Cytochrome P450 9b2 (Cyp9b2) in Drosophila melanogaster

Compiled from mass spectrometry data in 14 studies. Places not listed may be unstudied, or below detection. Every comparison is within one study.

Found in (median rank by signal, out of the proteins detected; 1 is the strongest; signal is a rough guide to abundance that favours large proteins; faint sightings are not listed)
- midgut  #34 of 1400 (3 studies, 23 to 160)
- female reproductive tract  #150 of 1700 (1 study)
- prepupa  #650 of 6900 (1 study)
- larva  #820 of 5100 (2 studies, 410 to 1200)
- head  #1200 of 4600 (4 studies, 610 to 3000)
- flight muscle  #1100 of 2200 (1 study)
- whole body  #1300 of 3100 (3 studies, 960 to 1300)

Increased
- heterozygous atg2 mutation vs mtDNA mutator alone, in whole third instar Drosophila melanogaster larvae: 1.8× (n=4)
- heterozygous dilp1 mutation vs mtDNA mutator alone, in whole third instar Drosophila melanogaster larvae: 2.5× (n=4)
- heterozygous tim14 mutation vs mtDNA mutator alone, in whole third instar Drosophila melanogaster larvae: 2.2× (n=4)

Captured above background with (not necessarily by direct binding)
- ER BirA*G3-ER vs cytosolic V5-TurboID labeling, in NeutrAvidin pull-downs of biotinylated proteins from fat body of Drosophila melanogaster larvae 6 h after wing imaginal disc ablation: 2.7× (n=3)
- ER BirA*G3-ER vs cytosolic V5-TurboID labeling, in NeutrAvidin pull-downs of biotinylated proteins from fat body of Drosophila melanogaster larvae 0 h after wing imaginal disc ablation: 2.1× (n=3)